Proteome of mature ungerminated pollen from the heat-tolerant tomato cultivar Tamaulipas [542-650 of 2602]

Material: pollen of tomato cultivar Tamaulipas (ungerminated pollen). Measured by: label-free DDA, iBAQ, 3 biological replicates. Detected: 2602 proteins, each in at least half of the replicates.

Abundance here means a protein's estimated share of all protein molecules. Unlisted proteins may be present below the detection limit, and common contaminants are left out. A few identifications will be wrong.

Solyc10g081030.3.1 Nascent polypeptide-associated complex subunit alpha-like protein (AHRD V3.3 *** A0A2I0WF00_9ASPA) (MA16_Dca021642) [A0A2I0WF00] from Dendrobium catenatum: 280 ppm; Solyc07g065740.3.1 transmembrane protein (DUF872) (AHRD V3.3 *** AT3G29170.2) (Solyc07g065740.3.1transmembraneprotein(D): 280 ppm; Solyc01g109770.3.1 Protein RE.1 (Solyc01g109770.3.1ProteinRE.1): 280 ppm; Solyc12g042850.2.1 late embryogenesis abundant protein 2-like (AHRD V3.3 --* XP_021298725.1) (Solyc12g042850.2.1lateembryogenesisabund): 280 ppm; Solyc08g082755.1.1 Mitochondrial pyruvate carrier (AHRD V3.3 *** A0A1U8GCA8_CAPAN) (A0A1U8GCA8) from Capsicum annuum: 270 ppm; Solyc04g026030.3.1 Spermidine synthase (AHRD V3.3 *** A0A088DA02_CAPAN),Pfam:PF01564 (A0A088DA02) from Capsicum annuum: 270 ppm; Solyc11g033288.1.1 Transaldolase (AHRD V3.3 *** Q7XJH9_SOLLC) (TAL) [Q7XJH9] from Solanum lycopersicum: 270 ppm; Solyc08g062630.3.1 Aminopeptidase (AHRD V3.3 *** A0A1U8DRZ6_CAPAN) (T459_21592) [A0A1U8DRZ6] from Capsicum annuum: 270 ppm; Solyc06g053670.1.1 Enoyl-CoA delta isomerase 2, peroxisomal (AHRD V3.3 *** A0A2G2Z9B1_CAPAN) (A0A2G2Z9B1) from Capsicum annuum: 270 ppm; Solyc09g018790.3.1 Succinic semialdehyde reductase isofom1 (Solyc09g018790.3.1Succinicsemialdehydere): 270 ppm; Solyc07g062650.4.1 Malate dehydrogenase (AHRD V3.3 *** Q645N1_SOLLC) (mMDH) [Q645N1] from Solanum lycopersicum: 270 ppm; Solyc03g098710.1.1 Kunitz-like protease inhibitor (AHRD V3.3 *** I6QIF0_HELAN) (PI) [I6QIF0] from Helianthus annuus: 270 ppm; Solyc02g068130.4.1 Mitochondrial import receptor subunit TOM20 (AHRD V3.3 *** TOM20_SOLTU),Pfam:PF06552 (Solyc02g068130.4.1Mitochondrialimportrec): 270 ppm; Solyc03g058450.4.1 Glucan endo-1,3-beta-glucosidase 8 (AHRD V3.3 *** A0A2G2X542_CAPBA) (A0A2G2X542) from Capsicum baccatum: 270 ppm; Solyc01g109660.2.1 meloidogyne-induced giant cell protein DB275 (Solyc01g109660.2.1meloidogyne-inducedgia): 270 ppm; Solyc11g017250.2.1 Dihydrolipoamide acetyltransferase component of pyruvate dehydrogenase complex (AHRD V3.3 *** A0A2G2WYT7_CAPBA) (CQW23_10163) [A0A2G2WYT7] from Capsicum baccatum: 270 ppm; Solyc06g067940.4.1 Cytochrome c oxidase subunit 5b-1, mitochondrial (AHRD V3.3 *** A0A2G3C921_CAPCH) (Solyc06g067940.4.1Cytochromecoxidasesubu): 270 ppm; Solyc03g080050.3.1 Stomatin family protein (SPFH domain/Band 7 family protein) (AHRD V3.3 *** A0A166USA6_9PEZI) (CT0861_04902) [A0A166USA6] from Colletotrichum tofieldiae: 260 ppm; Solyc06g050980.3.1 Ferritin (AHRD V3.3 *** A0A2G2WIC5_CAPBA) (CQW23_14058) [A0A2G2WIC5] from Capsicum baccatum: 260 ppm; Solyc05g018520.3.1 NADH-cytochrome b5 reductase (AHRD V3.3 *** K4BZA6_SOLLC) (K4BZA6): 260 ppm; Solyc08g007390.3.1 Vesicle-associated protein 1-1 (AHRD V3.11 *** tr (A0A2G3BPQ3): 260 ppm; Solyc06g072580.3.1 Pyruvate dehydrogenase .1 (Solyc06g072580.3.1Pyruvatedehydrogenase.): 260 ppm; Solyc10g018060.2.1 Calcium-dependent lipid-binding (CaLB domain) family protein (AHRD V3.3 *** A8MRD0_ARATH) (At1g63220) [A8MRD0] from Arabidopsis thaliana: 260 ppm; Solyc04g072060.4.1 Ras-related protein (AHRD V3.3 *** A0A2U1L351_ARTAN) (CTI12_AA535820) [A0A2U1L351] from Artemisia annua: 260 ppm.
Solyc06g069010.3.1 LeArc.1 (Solyc06g069010.3.1LeArc.1): 260 ppm; Solyc05g013380.3.1 Alanine aminotransferase 2 (AHRD V3.3 *** B6TXZ8_MAIZE) (ZEAMMB73_Zm00001d018639) [B6TXZ8] from Zea mays: 260 ppm; Solyc05g013990.3.1 T-complex protein.1 (Solyc05g013990.3.1T-complexprotein.1): 260 ppm; Solyc12g099440.3.1 Glyoxysomal fatty acid beta-oxidation multifunctional protein MFP-a (AHRD V3.3 *** A0A2G2VJQ0_CAPBA) (CQW23_29524) [A0A2G2VJQ0] from Capsicum baccatum: 260 ppm; Solyc12g009140.3.1 Proteasome subunit alpha type (AHRD V3.3 *** A0A1U8E914_CAPAN) (T459_24385) [A0A1U8E914] from Capsicum annuum: 260 ppm; Solyc10g005560.3.1 Ubiquitin family protein (AHRD V3.3 *** A0A1Y1IF26_KLENI) (KFL_003480100) [A0A1Y1IF26] from Klebsormidium nitens: 250 ppm; Solyc07g009140.3.1 26S proteasome non-ATPase regulatory subunit 6 (AHRD V3.3 *** A0A2G2W6A3_CAPBA) (CQW23_19617) [A0A2G2W6A3] from Capsicum baccatum: 250 ppm; Solyc01g111450.3.1 LEY14339 proteasome, alpha subunit (Solyc01g111450.3.1LEY14339proteasome): 250 ppm; Solyc09g082060.3.1 Cysteine synthase (AHRD V3.3 *** A0A1U8GCP9_CAPAN) (T459_08047) [A0A1U8GCP9] from Capsicum annuum: 250 ppm; Solyc01g099760.4.1 26S proteasome regulatory subunit (AHRD V3.11 *** tr (CHLRE_10g439150v5) [A8IIP7] from Chlamydomonas reinhardtii: 250 ppm; Solyc06g074300.4.1 Ribosomal protein (AHRD V3.3 *** V4KXL5_EUTSA) (EUTSA_v10008751mg) [V4KXL5] from Eutrema salsugineum: 250 ppm; Solyc08g080940.3.1 glutathione peroxidase like encoding 1 (Solyc08g080940.3.1glutathioneperoxidasel): 250 ppm; Solyc06g060260.3.1 Stromal ascorbate peroxidase (AHRD V3.3 *** Q9TNL9_TOBAC) (LOC107792162) [Q9TNL9] from Nicotiana tabacum: 250 ppm; Solyc04g006970.4.1 Phosphoenolpyruvate carboxylase (AHRD V3.3 *** A6YM33_RICCO) (PPC4) [A6YM33] from Ricinus communis: 250 ppm; Solyc12g099990.2.1 Calmodulin 5 (Solyc12g099990.2.1Calmodulin5): 250 ppm; Solyc05g055770.3.1 basic leucine zipper and W2 domain-containing protein 2-like (AHRD V3.3 *** A0A2I4DVN7_9ROSI) (LOC108983856) [A0A2I4DVN7] from Juglans regia: 250 ppm; Solyc08g081520.1.1 Plant/F1M20-13 protein (AHRD V3.3 *** A0A072TUL8_MEDTR) (25502102) [A0A072TUL8] from Medicago truncatula: 250 ppm; Solyc06g065520.3.1 T-complex protein.1 (Solyc06g065520.3.1T-complexprotein.1): 250 ppm; Solyc10g081440.2.1 NADH-cytochrome b5 reductase (AHRD V3.3 *** K4D331_SOLLC) (K4D331): 250 ppm; Solyc07g054180.5.1 Clathrin light chain (AHRD V3.11 *** tr (A0A2G3C0T2): 250 ppm; Solyc12g096000.2.1 RNA helicase DEAD41 (Solyc12g096000.2.1RNAhelicaseDEAD41): 250 ppm; Solyc01g103130.2.1 Dynamin (AHRD V3.3 *** A0A2U1N3P9_ARTAN) (CTI12_AA312380) [A0A2U1N3P9] from Artemisia annua: 250 ppm; Solyc00g500260.1.1 Cytochrome b (AHRD V3.3 *-* A0A2G3ARK2_CAPCH) (A0A2G3ARK2): 250 ppm; Solyc05g054070.5.1 60S ribosomal protein L6 (AHRD V3.11 *** tr (A0A2G3CJ48): 250 ppm.
Solyc01g112230.4.1 Plant EC metallothionein-like protein (AHRD V3.3 *** A0A200PQZ1_9MAGN) (BVC80_9085g40) [A0A200PQZ1] from Macleaya cordata: 240 ppm; Solyc02g078430.3.1 defensin-like protein (AHRD V3.3 *-* AT4G21720.3) (Solyc02g078430.3.1defensin-likeprotein(A): 240 ppm; Solyc01g059830.3.1 Enoyl-CoA hydratase (AHRD V3.3 *** A0A1Y1IHV1_KLENI) (KFL_005480060) [A0A1Y1IHV1] from Klebsormidium nitens: 240 ppm; Solyc01g010000.3.1 ACT domain-containing protein (AHRD V3.3 *** A0A1Q3BTU5_CEPFO) (CFOL_v3_14822) [A0A1Q3BTU5] from Cephalotus follicularis: 240 ppm; Solyc01g111150.2.1 Translocon-associated protein subunit alpha (AHRD V3.3 *** A0A1U8F1N5_CAPAN) (T459_32098) [A0A1U8F1N5] from Capsicum annuum: 240 ppm; Solyc11g013260.3.1 Prohibitin (AHRD V3.3 *** O04361_TOBAC) (LOC107817175) [O04361] from Nicotiana tabacum: 240 ppm; Solyc08g068340.3.1 Eukaryotic translation initiation factor 3 subunit L (AHRD V3.3 *** A0A2G3BSS2_CAPCH) (A0A2G3BSS2): 240 ppm; Solyc06g072120.3.1 40S ribosomal protein SA (AHRD V3.3 *** A0A1U8H4B1_CAPAN) (T459_17863) [A0A1U8H4B1] from Capsicum annuum: 240 ppm; Solyc11g069150.3.1 Proteasome subunit beta (AHRD V3.3 *** A0A2G3BBI0_CAPCH) (A0A2G3BBI0): 240 ppm; Solyc10g049620.2.1 Progesterone 5-beta-reductase 4 (AHRD V3.3 *** A0A0A0S3B2_CATRO) (A0A0A0S3B2) from Catharanthus roseus: 240 ppm; Solyc01g090750.3.1 T-complex protein.1 (Solyc01g090750.3.1T-complexprotein.1): 230 ppm; Solyc10g007290.4.1 phosphoenolpyruvate carboxylase (AHRD V3.3 *** A0A1S3YLC5_TOBAC) (A0A1S3YLC5): 230 ppm; Solyc04g080540.2.1 DNA polymerase epsilon catalytic subunit A (AHRD V3.3 *** AT1G19530.2) (Solyc04g080540.2.1DNApolymeraseepsilonca): 230 ppm; Solyc04g072130.2.1 Programmed cell death protein 4 (AHRD V3.3 *** A0A1J3JH10_NOCCA) (MP_TR21866_c0_g1_i1_g.61898) [A0A1J3JH10] from Noccaea caerulescens: 230 ppm; Solyc12g009890.3.1 V-type proton ATPase subunit H (AHRD V3.3 *** A0A2G2X4D2_CAPBA) (CQW23_06804) [A0A2G2X4D2] from Capsicum baccatum: 230 ppm; Solyc07g016200.3.1 Proteasome subunit beta (AHRD V3.3 *** A0A1U8EZ62_CAPAN) (T459_19196) [A0A1U8EZ62] from Capsicum annuum: 230 ppm; Solyc02g091580.5.1 Oligopeptidase A (AHRD V3.11 *** tr (CTI12_AA210740) [A0A2U1NZK4] from Artemisia annua: 230 ppm; Solyc10g077030.2.1 Proteasome subunit alpha type (AHRD V3.3 *** A0A0V0HS34_SOLCH) (A0A0V0HS34) from Solanum lycopersicum: 230 ppm; Solyc06g007610.3.1 Glyoxalase-like domain (AHRD V3.11 *** tr (BVC80_1611g38) [A0A200QDW9] from Macleaya cordata: 230 ppm; Solyc06g049080.3.1 thioredoxin peroxidase 1 (Solyc06g049080.3.1thioredoxinperoxidase1): 220 ppm; Solyc06g068470.3.1 Phosphatidyl-N-methylethanolamine N-methyltransferase (AHRD V3.3 *** A0A2G2ZC28_CAPAN) (T459_17546) [A0A2G2ZC28] from Capsicum annuum: 220 ppm; Solyc07g017900.3.1 Glucose-6-phosphate 1-epimerase (AHRD V3.3 *** A0A2I0WBC4_9ASPA) (MA16_Dca007523) [A0A2I0WBC4] from Dendrobium catenatum: 220 ppm; Solyc01g080530.3.1 2-oxoglutarate (2OG) and Fe(II)-dependent oxygenase superfamily protein (AHRD V3.3 *** A0A2U1Q140_ARTAN) (CTI12_AA087610) [A0A2U1Q140] from Artemisia annua: 220 ppm; Solyc06g063060.3.1 Dormancy/auxin associated protein (AHRD V3.3 *-* A0A2K3JP12_TRIPR) (L195_g047140) [A0A2K3JP12] from Trifolium pratense: 220 ppm.
Solyc03g097470.3.1 3-oxoacyl-[acyl-carrier-protein] synthase 3 (AHRD V3.3 *** A0A2U1LL37_ARTAN) (CTI12_AA479070) [A0A2U1LL37] from Artemisia annua: 220 ppm; Solyc05g013030.1.1 26S proteasome non-ATPase regulatory subunit .1 (Solyc05g013030.1.126Sproteasomenon-ATPas): 220 ppm; Solyc08g081740.3.1 P-loop containing nucleoside triphosphate hydrolases superfamily protein (AHRD V3.3 *** A0A2U1Q760_ARTAN) (CTI12_AA066610) [A0A2U1Q760] from Artemisia annua: 220 ppm; Solyc08g016510.3.1 Proteasome subunit alpha type (AHRD V3.3 *** A0A2G2W582_CAPBA) (CQW23_19240) [A0A2G2W582] from Capsicum baccatum: 220 ppm; Solyc06g035970.3.1 Tubulin beta chain (AHRD V3.3 *** A0A2G3C5Z8_CAPCH) (A0A2G3C5Z8): 220 ppm; Solyc11g069090.2.1 ATP-binding ABC transporter (AHRD V3.3 *** X8JTB2_9HOMO) (RSOL_473000) [X8JTB2] from Rhizoctonia solani: 220 ppm; Solyc10g074700.2.1 Ethanolamine-phosphate cytidylyltransferase (AHRD V3.3 *** A0A2G2YKZ4_CAPAN) (T459_25517) [A0A2G2YKZ4] from Capsicum annuum: 220 ppm; Solyc10g008110.4.1 Acyl-coenzyme A oxidase (AHRD V3.3 *** A0A1U8EF39_CAPAN) (T459_24846) [A0A1U8EF39] from Capsicum annuum: 220 ppm; Solyc08g075780.5.1 Ubiquitin-fold modifier 1 (AHRD V3.11 *** tr (A0A2G3B4L7): 210 ppm; Solyc11g011910.2.1 Transmembrane 9 superfamily member (AHRD V3.3 *** A0A2G2Y517_CAPAN) (T459_29281) [A0A2G2Y517] from Capsicum annuum: 210 ppm; Solyc08g081530.3.1 monodehydroascorbate reductase (Solyc08g081530.3.1monodehydroascorbatere): 210 ppm; Solyc01g107870.3.1 Polyadenylate-binding protein (AHRD V3.3 *** Q9M6E6_TOBAC) (PABP) [Q9M6E6] from Nicotiana tabacum: 210 ppm; Solyc01g099350.3.1 Acyl-CoA-binding domain-containing protein 4 (AHRD V3.3 *** A0A2G2Y0B8_CAPAN) (T459_33002) [A0A2G2Y0B8] from Capsicum annuum: 210 ppm; Solyc10g007350.4.1 Multiprotein bridging factor.1 (Solyc10g007350.4.1Multiproteinbridgingfa): 210 ppm; Solyc09g091840.4.1 Glutathione reductase (AHRD V3.3 *** A0A2H4ZA20_LYCCN) (GR1) [A0A2H4ZA20] from Lycium chinense: 210 ppm; Solyc06g071020.3.1 Pectate lyase (AHRD V3.3 *** A0A2G3C9U0_CAPCH) (A0A2G3C9U0): 210 ppm; Solyc05g050800.3.1 Phosphoglycerate mutase family protein (AHRD V3.3 *** A0A1I9LN21_ARATH) (At3g60450) [A0A1I9LN21] from Arabidopsis thaliana: 210 ppm; Solyc09g009720.3.1 Ubiquitin conjugating enzyme (AHRD V3.11 *** tr (A0A172MJZ4) from Paeonia suffruticosa: 210 ppm; Solyc06g083620.3.1 26S proteasome regulatory subunit (AHRD V3.3 *** A8IHB3_CHLRE) (CHLRE_07g329700v5) [A8IHB3] from Chlamydomonas reinhardtii: 210 ppm; Solyc09g083410.4.1 N-carbamoyl-L-amino-acid hydrolase (AHRD V3.3 *** A0A1U6JVN3_9BACI) (A0A1U6JVN3): 210 ppm; Solyc01g010700.3.1 SNF1-related protein kinase regulatory subunit gamma-1-like (AHRD V3.3 *** A0A2G3DFN0_CAPCH) (A0A2G3DFN0): 210 ppm; Solyc05g054440.5.1 Glucan endo-1,3-beta-glucosidase (AHRD V3.11 *** tr (A0A2U1LWN7) from Artemisia annua: 210 ppm; Solyc03g079930.3.1 Mitochondrial glycoprotein (AHRD V3.3 *** A0A200QYU1_9MAGN) (BVC80_9033g39) [A0A200QYU1] from Macleaya cordata: 210 ppm; Solyc09g090590.4.1 Caleosin (AHRD V3.3 *** A0A200PVT7_9MAGN) (BVC80_9099g129) [A0A200PVT7] from Macleaya cordata: 210 ppm.
Solyc09g018750.3.1 CBS domain protein (AHRD V3.3 *** A0A2K3NEI1_TRIPR) (L195_g024737) [A0A2K3NEI1] from Trifolium pratense: 210 ppm; Solyc11g039830.2.1 Glycine--tRNA ligase (AHRD V3.3 *** A0A2G2X9C7_CAPBA) (CQW23_08511) [A0A2G2X9C7] from Capsicum baccatum: 210 ppm; Solyc11g068830.2.1 Uridine 5-monophosphate synthase (AHRD V3.3 *** A0A1U8EL35_CAPAN) (T459_28572) [A0A1U8EL35] from Capsicum annuum: 200 ppm; Solyc04g082340.3.1 Zn-dependent exopeptidases superfamily protein (AHRD V3.3 *** A0A1R7T3D6_ARATH) (At5g42320) [A0A1R7T3D6] from Arabidopsis thaliana: 200 ppm; Solyc04g072860.4.1 Beta-D-xylosidase (AHRD V3.11 *** tr (SlArf) [H1AC33] from Solanum lycopersicum: 200 ppm; Solyc11g020877.1.1 40S ribosomal protein S29-like (AHRD V3.3 *** A0A2I4F7M1_9ROSI) (A0A2I4F7M1) from Juglans regia: 200 ppm; Solyc08g082920.3.1 ORMDL-like protein (AHRD V3.3 *** A0A2U1LZK9_ARTAN) (CTI12_AA433920) [A0A2U1LZK9] from Artemisia annua: 200 ppm; Solyc10g005820.3.1 Farnesyl pyrophosphate synthase 2 (Solyc10g005820.3.1Farnesylpyrophosphates): 200 ppm; Solyc03g025910.3.1 transmembrane protein (AHRD V3.3 *** AT4G00585.1) (Solyc03g025910.3.1transmembraneprotein(A): 200 ppm; Solyc01g005250.5.1 Aspartate-semialdehyde dehydrogenase (AHRD V3.11 *** tr (A0A2G3AYJ3): 200 ppm; Solyc05g055250.2.1 beta-mannosyltransferase 4-like (AHRD V3.3 *** XP_023550939.1) (Solyc05g055250.2.1beta-mannosyltransfera): 200 ppm; Solyc03g120010.4.1 Transducin/WD40 repeat-like superfamily protein (AHRD V3.3 *** A0A2U1LER1_ARTAN) (CTI12_AA499550) [A0A2U1LER1] from Artemisia annua: 200 ppm; Solyc06g076370.4.1 low-temperature-induced protein (AHRD V3.3 *** AT3G46750.1) (Solyc06g076370.4.1low-temperature-induce): 200 ppm.